Protein content of horse left atrium (rows 1–197 of 4546)

Tissue was biopsied from the muscular free wall of the left atrium in horses and analysed by label-free mass spectrometry after peptide fractionation. The left atrium receives oxygenated blood from the lungs and is a thinner, less forceful chamber than the ventricles.

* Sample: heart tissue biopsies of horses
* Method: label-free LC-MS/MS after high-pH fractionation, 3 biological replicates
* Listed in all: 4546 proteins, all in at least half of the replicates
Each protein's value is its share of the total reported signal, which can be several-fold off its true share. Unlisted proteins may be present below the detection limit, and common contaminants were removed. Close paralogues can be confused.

Equus caballus myosin, heavy chain 7, cardiac muscle, beta (MYH7), mRNA. (MYH7): 16000 ppm; Equus caballus albumin (ALB), mRNA. (ALB): 15000 ppm; myosin binding protein C, cardiac (MYBPC3): 12000 ppm; aconitase 2, mitochondrial (ACO2): 11000 ppm; creatine kinase, muscle (CKM): 10000 ppm; Equus caballus myoglobin (MB), mRNA. (MB): 9800 ppm; titin (TTN): 9200 ppm; Equus caballus hemoglobin, beta (HBB), mRNA. (HBB): 9200 ppm; phosphorylase, glycogen (PYGB): 8500 ppm; Equus caballus ATP synthase, H+ transporting, mitochondrial F1 complex, beta polypeptide (ATP5B), mRNA. (ATP5B): 8400 ppm; ATP synthase, H+ transporting, mitochondrial F1 complex, alpha subunit 1, cardiac muscle (ATP5A1): 7900 ppm; annexin A6 (ANXA6): 7700 ppm; myomesin 2 (MYOM2): 7300 ppm; nicotinamide nucleotide transhydrogenase (NNT): 7300 ppm; Equus caballus glyceraldehyde-3-phosphate dehydrogenase (GAPDH), mRNA. (GAPDH): 6900 ppm; Equus caballus ATPase, Ca++ transporting, cardiac muscle, slow twitch 2 (ATP2A2), mRNA. (ATP2A2): 6600 ppm; oxoglutarate (alpha-ketoglutarate) dehydrogenase (lipoamide) (OGDH): 6500 ppm.
aldolase A, fructose-bisphosphate (ALDOA): 6200 ppm; AHNAK nucleoprotein (ENSECAG00000014229): 6000 ppm; transferrin (TF): 6000 ppm; Equus caballus enolase 3 (beta, muscle) (ENO3), mRNA. (ENO3): 5900 ppm; filamin C, gamma (FLNC): 5800 ppm; phosphoglycerate kinase 1 (PGK1): 5800 ppm; creatine kinase, mitochondrial 2 (sarcomeric) (CKMT2): 5700 ppm; apolipoprotein A-I (APOA1): 5500 ppm; phosphofructokinase, muscle (PFKM): 5400 ppm; malate dehydrogenase 2, NAD (mitochondrial) (MDH2): 5400 ppm; Equus caballus pyruvate kinase, muscle (PKM), transcript variant 2, mRNA. (PKM): 5300 ppm; isocitrate dehydrogenase 2 (NADP+), mitochondrial (IDH2): 5300 ppm; glutamic-oxaloacetic transaminase 2, mitochondrial (GOT2): 5200 ppm; Equus caballus phosphorylase, glycogen, muscle (PYGM), mRNA. (PYGM): 5000 ppm; NADH dehydrogenase (ubiquinone) Fe-S protein 1, 75kDa (NADH-coenzyme Q reductase) (NDUFS1): 4900 ppm; Aspartate aminotransferase (GOT1): 4900 ppm; heat shock 60kDa protein 1 (chaperonin) (HSPD1): 4900 ppm.
actin, alpha, cardiac muscle 1 (ACTC1): 4800 ppm; desmin (DES): 4800 ppm; acyl-CoA dehydrogenase, very long chain (ACADVL): 4600 ppm; hydroxyacyl-CoA dehydrogenase/3-ketoacyl-CoA thiolase/enoyl-CoA hydratase (trifunctional protein), alpha subunit (HADHA): 4500 ppm; pyruvate dehydrogenase (lipoamide) alpha 1 (PDHA1): 4400 ppm; ubiquinol-cytochrome c reductase core protein II (UQCRC2): 4400 ppm; sarcalumenin (SRL): 4400 ppm; glucose-6-phosphate isomerase (GPI): 4300 ppm; phosphoglycerate mutase 2 (muscle) (PGAM2): 4200 ppm; alpha-2-macroglobulin (A2M): 4100 ppm; crystallin, alpha B (CRYAB): 4100 ppm; Equus caballus lactate dehydrogenase B (LDHB), mRNA. (LDHB): 4000 ppm; peroxiredoxin 6 (PRDX6): 4000 ppm; spectrin, alpha, non-erythrocytic 1 (SPTAN1): 3900 ppm; Uncharacterized protein (MYH6): 3900 ppm; Dihydrolipoyl dehydrogenase (DLD): 3800 ppm; Equus caballus citrate synthase (CS), mRNA. (CS): 3800 ppm.
apoptosis-inducing factor, mitochondrion-associated, 1 (AIFM1): 3800 ppm; tubulin, beta class I (TUBB): 3700 ppm; succinate dehydrogenase complex, subunit A, flavoprotein (Fp) (SDHA): 3700 ppm; ubiquinol-cytochrome c reductase core protein I (UQCRC1): 3600 ppm; heat shock 27kDa protein 1 (HSPB1): 3600 ppm; cytochrome c, somatic (CYCS): 3600 ppm; inner membrane protein, mitochondrial (IMMT): 3600 ppm; triosephosphate isomerase 1 (TPI1): 3500 ppm; Equus caballus heat shock 70kDa protein 8 (HSPA8), mRNA. (HSPA8): 3500 ppm; Uncharacterized protein (ENSECAG00000016601): 3400 ppm; fumarate hydratase (FH): 3400 ppm; hydroxyacyl-CoA dehydrogenase (HADH): 3400 ppm; malate dehydrogenase 1, NAD (soluble) (MDH1): 3400 ppm; Equus caballus heat shock protein 90kDa alpha (cytosolic), class A member 1 (HSP90AA1), mRNA. (HSP90AA1): 3300 ppm; succinate-CoA ligase, GDP-forming, beta subunit (SUCLG2): 3300 ppm; vinculin (VCL): 3300 ppm; LIM domain binding 3 (LDB3): 3200 ppm.
acyl-CoA dehydrogenase, C-4 to C-12 straight chain (ACADM): 3100 ppm; Uncharacterized protein (ENSECAG00000014414): 3000 ppm; NADH dehydrogenase (ubiquinone) flavoprotein 1, 51kDa (NDUFV1): 2900 ppm; myomesin 1 (MYOM1): 2900 ppm; ATP synthase, H+ transporting, mitochondrial F1 complex, gamma polypeptide 1 (ATP5C1): 2900 ppm; Equus caballus annexin A2 (ANXA2), mRNA. (ANXA2): 2900 ppm; voltage-dependent anion channel 1 (VDAC1): 2800 ppm; Tu translation elongation factor, mitochondrial (TUFM): 2800 ppm; pyruvate dehydrogenase (lipoamide) beta (PDHB): 2700 ppm; dihydrolipoamide S-acetyltransferase (DLAT): 2600 ppm; Uncharacterized protein (ATP5O): 2600 ppm; tubulin, alpha 4a (TUBA4A): 2600 ppm; solute carrier family 25 (mitochondrial carrier (SLC25A4): 2500 ppm; hydroxyacyl-CoA dehydrogenase/3-ketoacyl-CoA thiolase/enoyl-CoA hydratase (trifunctional protein), beta subunit (HADHB): 2500 ppm; acetyl-CoA acyltransferase 2 (ACAA2): 2500 ppm; ryanodine receptor 2 (cardiac) (RYR2): 2500 ppm; phosphoglucomutase 1 (PGM1): 2400 ppm.
acetyl-CoA acetyltransferase 1 (ACAT1): 2400 ppm; succinate dehydrogenase (SDHB): 2400 ppm; hydroxysteroid (17-beta) dehydrogenase 10 (HSD17B10): 2400 ppm; Uncharacterized protein (ENSECAG00000023715): 2400 ppm; parkinson protein 7 (PARK7): 2400 ppm; calsequestrin 2 (cardiac muscle) (CASQ2): 2400 ppm; Equus caballus heat shock 70kDa protein 1A (HSPA1A), mRNA. (HSPA1A): 2400 ppm; amylo-alpha-1, 6-glucosidase, 4-alpha-glucanotransferase (AGL): 2300 ppm; NADH dehydrogenase (ubiquinone) Fe-S protein 3, 30kDa (NADH-coenzyme Q reductase) (NDUFS3): 2300 ppm; spectrin, beta, non-erythrocytic 1 (SPTBN1): 2300 ppm; Aldehyde dehydrogenase, mitochondrial (ALDH2): 2300 ppm; Uncharacterized protein (IGHC1): 2200 ppm; myosin, light chain 7, regulatory (MYL7): 2200 ppm; ATP synthase, H+ transporting, mitochondrial Fo complex, subunit B1 (ATP5F1): 2200 ppm; Uncharacterized protein (ENSECAG00000007258): 2200 ppm; dynein, cytoplasmic 1, heavy chain 1 (DYNC1H1): 2200 ppm; hexokinase 1 (HK1): 2200 ppm.
alpha-1-B glycoprotein (A1BG): 2200 ppm; aldehyde dehydrogenase 6 family, member A1 (ALDH6A1): 2100 ppm; dihydrolipoamide S-succinyltransferase (E2 component of 2-oxo-glutarate complex) (DLST): 2100 ppm; succinate-CoA ligase, ADP-forming, beta subunit (SUCLA2): 2100 ppm; aldo-keto reductase family 1, member B1 (aldose reductase) (AKR1B1): 2100 ppm; electron-transfer-flavoprotein, alpha polypeptide (ETFA): 2100 ppm; Uncharacterized protein (ENSECAG00000024343): 2100 ppm; ubiquinol-cytochrome c reductase binding protein (UQCRB): 2000 ppm; fatty acid binding protein 3, muscle and heart (mammary-derived growth inhibitor) (FABP3): 2000 ppm; cytochrome c oxidase subunit IV isoform 1 (COX4I1): 2000 ppm; UDP-glucose pyrophosphorylase 2 (UGP2): 2000 ppm; peroxiredoxin 2 (PRDX2): 2000 ppm; ATP synthase, H+ transporting, mitochondrial Fo complex, subunit d (ATP5H): 2000 ppm; polymerase I and transcript release factor (CAVIN1): 1900 ppm; NADH dehydrogenase (ubiquinone) 1 alpha subcomplex, 10, 42kDa (NDUFA10): 1900 ppm; carnitine O-acetyltransferase (CRAT): 1900 ppm; Uncharacterized protein (VDAC3): 1900 ppm.
dihydropyrimidinase-like 2 (DPYSL2): 1900 ppm; myosin, light chain 4, alkali (MYL4): 1900 ppm; Uncharacterized protein (ECHS1): 1900 ppm; aldehyde dehydrogenase 1 family, member A1 (ALDH1A1): 1900 ppm; Equus caballus lactate dehydrogenase A (LDHA), mRNA. (LDHA): 1900 ppm; cysteine and glycine-rich protein 3 (cardiac LIM protein) (CSRP3): 1800 ppm; phosphatidylethanolamine binding protein 1 (PEBP1): 1800 ppm; PDZ and LIM domain 1 (PDLIM1): 1800 ppm; isocitrate dehydrogenase 3 (NAD+) alpha (IDH3A): 1800 ppm; ATPase, Na+/K+ transporting, alpha 1 polypeptide (ATP1A1): 1800 ppm; heat shock 70kDa protein 5 (glucose-regulated protein, 78kDa) (HSPA5): 1800 ppm; serpin peptidase inhibitor, clade C (antithrombin), member 1 (SERPINC1): 1800 ppm; Equus caballus heat shock 70kDa protein 9 (mortalin) (HSPA9), mRNA. (HSPA9): 1700 ppm; glioblastoma amplified sequence (NIPSNAP2): 1700 ppm; nebulette (NEBL): 1700 ppm; pyruvate dehydrogenase complex, component X (PDHX): 1700 ppm; Equus caballus enolase 1, (alpha) (ENO1), mRNA. (ENO1): 1700 ppm.
Uncharacterized protein (ENSECAG00000021580): 1700 ppm; 2,4-dienoyl CoA reductase 1, mitochondrial (DECR1): 1700 ppm; myosin, light chain 2, regulatory, cardiac, slow (MYL2): 1600 ppm; isocitrate dehydrogenase 3 (NAD+) beta (IDH3B): 1600 ppm; Equus caballus vimentin (VIM), mRNA. (VIM): 1600 ppm; Uncharacterized protein (ENSECAG00000009556): 1600 ppm; electron-transfer-flavoprotein, beta polypeptide (ETFB): 1600 ppm; sirtuin 5 (SIRT5): 1600 ppm; talin 1 (TLN1): 1600 ppm; four and a half LIM domains 1 (FHL1): 1600 ppm; eukaryotic translation elongation factor 1 alpha 2 (EEF1A2): 1600 ppm; eukaryotic translation elongation factor 2 (EEF2): 1600 ppm; coenzyme Q9 (COQ9): 1600 ppm; tyrosine 3-monooxygenase/tryptophan 5-monooxygenase activation protein, epsilon (YWHAE): 1500 ppm; peroxiredoxin 3 (PRDX3): 1500 ppm; acyl-CoA synthetase long-chain family member 1 (ACSL1): 1500 ppm; Equus caballus superoxide dismutase 2, mitochondrial (SOD2), mRNA. (SOD2): 1500 ppm.
NADH dehydrogenase (ubiquinone) 1 beta subcomplex, 10, 22kDa (NDUFB10): 1500 ppm; PDZ and LIM domain 5 (PDLIM5): 1500 ppm; succinate-CoA ligase, alpha subunit (SUCLG1): 1500 ppm; voltage-dependent anion channel 2 (VDAC2): 1500 ppm; moesin (MSN): 1500 ppm; lamin A/C (LMNA): 1400 ppm; Uncharacterized protein (ENSECAG00000008678): 1400 ppm; ATPase inhibitory factor 1 (ATPIF1): 1400 ppm; fibrinogen alpha chain (FGA): 1400 ppm; tyrosine 3-monooxygenase/tryptophan 5-monooxygenase activation protein, zeta (YWHAZ): 1400 ppm; cytochrome c oxidase subunit Vb (COX5B): 1400 ppm; nestin (NES): 1400 ppm; collagen, type VI, alpha 3 (COL6A3): 1400 ppm; annexin A5 (ANXA5): 1400 ppm; solute carrier family 25 (aspartate/glutamate carrier), member 12 (SLC25A12): 1400 ppm; Uncharacterized protein (DMD): 1400 ppm; GDP dissociation inhibitor 1 (GDI1): 1400 ppm.
carnitine palmitoyltransferase 2 (CPT2): 1400 ppm; NADH dehydrogenase (ubiquinone) flavoprotein 2, 24kDa (NDUFV2): 1400 ppm; Uncharacterized protein (ENSECAG00000023406): 1400 ppm; solute carrier family 25 (mitochondrial carrier (SLC25A3): 1400 ppm; valosin containing protein (VCP): 1300 ppm; catalase (CAT): 1300 ppm; histone cluster 1, H1c (HIST1H1C): 1300 ppm; filamin A, alpha (FLNA): 1300 ppm; cytochrome c-1 (CYC1): 1300 ppm; cytochrome c oxidase subunit VIb polypeptide 1 (ubiquitous) (COX6B1): 1300 ppm; Hemoglobin subunit zeta (HBZ1): 1300 ppm; protein kinase, cAMP-dependent, regulatory, type II, alpha (SLC25A20): 1300 ppm; NADH dehydrogenase (ubiquinone) Fe-S protein 2, 49kDa (NADH-coenzyme Q reductase) (NDUFS2): 1300 ppm; calmodulin 2 (phosphorylase kinase, delta) (CALM2): 1300 ppm; isocitrate dehydrogenase 3 (NAD+) gamma (IDH3G): 1300 ppm; prohibitin 2 (PHB2): 1300 ppm; serum deprivation response (CAVIN2): 1300 ppm.
crystallin, zeta (quinone reductase) (CRYZ): 1300 ppm; Equus caballus glucose-regulated protein (GRP94), mRNA. (HSP90B1): 1300 ppm; aldolase C, fructose-bisphosphate (ALDOC): 1200 ppm; creatine kinase, brain (CKB): 1200 ppm; Uncharacterized protein (ACADS): 1200 ppm; Uncharacterized protein (C3): 1200 ppm; selenium binding protein 1 (SELENBP1): 1200 ppm; glutathione S-transferase pi 1 (GSTP1): 1200 ppm; heat shock 10kDa protein 1 (HSPE1): 1200 ppm; S100 calcium binding protein A1 (S100A1): 1200 ppm.

Alongside myosin, myosin-binding protein C, creatine kinase and mitochondrial enzymes, blood proteins such as albumin, haemoglobin, transferrin, apolipoprotein A-I and alpha-2-macroglobulin rank high, reflecting blood in the thin atrial wall. The alpha-myosin heavy chain (MYH6) appears under an uncharacterized horse annotation.